fumC (Fumarate hydratase class II), Mycolicibacterium smegmatis

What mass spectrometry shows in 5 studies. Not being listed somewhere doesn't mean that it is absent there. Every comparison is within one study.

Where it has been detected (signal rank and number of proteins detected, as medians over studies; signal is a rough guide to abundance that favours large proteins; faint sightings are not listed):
* cultured cells [#94 of 3200 (4 studies, 50 to 110)]

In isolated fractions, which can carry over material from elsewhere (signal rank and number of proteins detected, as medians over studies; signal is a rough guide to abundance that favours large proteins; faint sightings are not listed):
* cultured cells, soluble fraction [#40 of 1600 (1 study)]
* cultured cells, ribosomes [#220 of 3100 (1 study)]